# VHA-B3 V-type proton ATPase subunit B3 in Arabidopsis thaliana [Q8W4E2]

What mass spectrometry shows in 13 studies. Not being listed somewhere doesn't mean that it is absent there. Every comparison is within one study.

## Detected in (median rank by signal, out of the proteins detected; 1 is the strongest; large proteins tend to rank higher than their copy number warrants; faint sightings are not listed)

- leaf epidermis (Arabidopsis thaliana with Fusarium graminearum) — no. 23 of 3600 (1 study)
- leaf epidermis — no. 27 of 3700 (1 study)
- shoot — no. 120 of 6100 (2 studies, 90 to 150)
- seedling (Arabidopsis thaliana with Actinacidiphila cocklensis) — no. 160 of 2400 (1 study)
- seedling (Arabidopsis thaliana with Actinacidiphila bryophytorum) — no. 200 of 2400 (1 study)
- rosette — no. 240 of 3200 (2 studies, 95 to 380)

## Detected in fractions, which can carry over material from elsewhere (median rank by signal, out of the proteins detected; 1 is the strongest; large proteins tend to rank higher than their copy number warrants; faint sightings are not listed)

- leaf, Golgi apparatus — no. 8 of 730 (1 study)
- hypocotyl, cytosol — no. 54 of 2900 (1 study)
- leaf, lipid droplets — no. 13 of 140 (1 study)
- cotyledon, soluble fraction — no. 90 of 1800 (1 study)
- chloroplasts — no. 280 of 3700 (1 study)
- shoot, thylakoids — no. 380 of 2600 (1 study)

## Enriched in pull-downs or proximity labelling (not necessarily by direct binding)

- transgenic Arabidopsis thaliana seedlings expressing TurboID fusions, grown 16 days on 14N or 15N medium; BIN2-YFP-TurboID vs YFP-YFP-TurboID proximity labeling: 2.4-fold (n=2)